**pgdS, Gamma-DL-glutamyl hydrolase, Bacillus subtilis**

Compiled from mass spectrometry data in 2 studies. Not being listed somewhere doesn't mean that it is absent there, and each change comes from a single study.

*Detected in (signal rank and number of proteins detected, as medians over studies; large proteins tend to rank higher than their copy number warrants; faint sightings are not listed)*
  cultured cells; #1000 of 1600 (1 study)
  pellicle biofilm; #1500 of 2500 (1 study)

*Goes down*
  pellicle biofilm of Bacillus subtilis NCIB 3610 | 20 h vs 8 h of biofilm growth | 34-fold (n=3)
  pellicle biofilm of Bacillus subtilis NCIB 3610 | 32 h vs 8 h of biofilm growth | 25-fold (n=3)